== Small molecules in cecal contents of mice mono-colonized with Clostridium sporogenes ==

Germ-free adult male Swiss Webster mice were colonized with Clostridium sporogenes alone and kept four weeks on standard chow before cecal contents were collected. C. sporogenes ferments amino acids by coupled oxidation and reduction (Stickland fermentation), producing compounds such as 5-aminovalerate from proline and indolepropionic acid from tryptophan.

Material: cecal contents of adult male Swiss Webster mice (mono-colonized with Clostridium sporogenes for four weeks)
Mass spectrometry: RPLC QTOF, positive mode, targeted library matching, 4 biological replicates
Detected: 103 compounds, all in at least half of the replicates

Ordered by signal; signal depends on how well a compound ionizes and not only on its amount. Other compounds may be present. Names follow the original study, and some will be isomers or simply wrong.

1. 5-Aminopentanoic acid or Valine
2. Leucine or Norleucine
3. Phenylalanine
4. Creatinine
5. Glutamic acid or N-Methyl-aspartic acid
6. Allo-isoleucine or Isoleucine
7. Tyrosine
8. Elaidic acid or Oleic acid or Petroselinic acid
9. Tryptophan
10. Methionine
11. Choline
12. Creatine
13. Glutamine
14. Methylnicotinic acid
15. Arginine
16. Nicotinic acid or Picolinic acid
17. 4-Aminobutyric acid
18. Aspartic acid
19. Hexose phosphate
20. 1-Aminocyclopropane-1-carboxylic acid
21. N-Acetyllysine
22. Lysine
23. Asparagine
24. 1,6-Anhydroglucose
25. Serine
26. Indolepropionic acid
27. Inosine
28. Nicotinamide
29. Betaine
30. Pipecolic acid
31. 2-Aminoadipic acid
32. Glycerophosphocholine
33. Histidine
34. Maltotriose or Raffinose
35. Pyroglutamic acid
36. N-Acetylmethionine
37. Cinnamoylglycine
38. Spermidine
39. Cadaverine
40. CAR 12:0
41. 4-Guanidinobutanoic acid
42. N-Acetylneuraminic acid
43. N6,N6,N6-Trimethyllysine
44. Pyridoxamine
45. Guanosine
46. Carnitine
47. Homocitrulline
48. Disaccharide
49. Allantoin
50. Hexosamine
51. 2-Aminophenol
52. 1-Methylnicotinamide
53. Palmitic acid
54. Galactitol or Mannitol
55. Taurine
56. Cytidine
57. Urocanic acid
58. N-Acetylglutamic acid
59. Acetylcarnitine
60. Azelaic acid
61. 5-Hydroxytryptophan
62. N-Acetylaspartic acid
63. 1-Methyladenosine
64. Gluconolactone or Gulonic acid gamma-lactone
65. Amino(4-hydroxycyclohexyl)acetic acid
66. Deoxycytidine
67. Trigonelline
68. Methyl indole-3-acetate
69. 3-Hydroxypropionic acid
70. Coproporphyrin III
71. 2,6-Dimethoxybenzoic acid
72. Aspartyl-phenylalanine
73. 5'-Methylthioadenosine
74. N-Acetylputrescine
75. Hexose
76. Suberic acid
77. Thymine
78. Bicine
79. Agmatine
80. CAR 10:0
81. Arabitol or Xylitol
82. 4-Pyridoxic acid
83. Rhamnose or Fucose
84. Adenosine
85. Isovalerylglycine
86. Uridine
87. Indole-3-butyric acid
88. Uracil
89. Lumichrome
90. Adenine
91. Erythritol or Threitol
92. Hippuric acid
93. Cystine
94. Ferulic acid
95. CAR 8:0
96. CAR 3:0
97. Thymidine
98. Ornithine
99. 5-Hydroxylysine
100. 4-Hydroxyphenylacetic acid
101. Xanthurenic acid
102. S-Adenosylhomocysteine
103. Nicotinamide mononucleotide [found in 2 of 4]

5-Aminopentanoic acid or valine tops the list, and proline does not appear in it, consistent with reduction of proline to 5-aminovalerate. Indolepropionic acid, a characteristic C. sporogenes product of tryptophan, is present. The 5-aminopentanoic acid and valine signals are not distinguished by this method.